## Polar metabolites in cecal contents of high-fat-fed 129S6 mice

Cecal contents were collected from male 129S6 mice after twelve weeks on a 60% fat diet. This strain resists diet-induced obesity, and these animals came from a different vendor from the other strains in the study, so they carry a distinct gut microbiota. Water homogenates were profiled for polar metabolites by hydrophilic-interaction liquid chromatography and mass spectrometry in negative ion mode.

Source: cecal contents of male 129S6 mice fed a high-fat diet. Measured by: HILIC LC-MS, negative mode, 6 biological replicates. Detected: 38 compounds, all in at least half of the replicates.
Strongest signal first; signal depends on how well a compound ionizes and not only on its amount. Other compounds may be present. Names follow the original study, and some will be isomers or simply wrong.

Lactic acid; Hydroxybutyric acid or Hydroxyisobutyric acid; 3-Methyl-2-oxovaleric acid or 4-Methyl-2-oxovaleric acid; Uracil; Taurodeoxycholic acid or Taurochenodeoxycholic acid; 2-Oxoisovaleric acid; 2-Oxoglutaric acid; 2-Hydroxyglutaric acid; Erythronic acid or Threonic acid; Hexose; Citric acid or Isocitric acid; Sucrose or Lactose or Trehalose; Adipic acid or Methylglutaric acid; Ethyl glucuronide; Pseudouridine; Cytidine; Fumaric acid or Maleic acid; Quinolinic acid; Aspartic acid; Glyceric acid; Sorbitol; Inositol; Uridine; Succinic acid; Adenine; Pantothenic acid; Homovanillic acid; N-Acetylglutamic acid; Adonitol or Arabitol.
Thymine; 2-Hydroxy-3-methylvaleric acid or Hydroxyisocaproic acid; 4-Hydroxybenzaldehyde; Glutamic acid; 2-Aminobutyric acid; Malonic acid; Sebacic acid; Suberic acid; Indolelactic acid.

Lactate, hydroxybutyrate and the branched-chain keto acids lead the list. Taurine-conjugated deoxycholate/chenodeoxycholate ranks relatively high. Indolelactate is barely detected.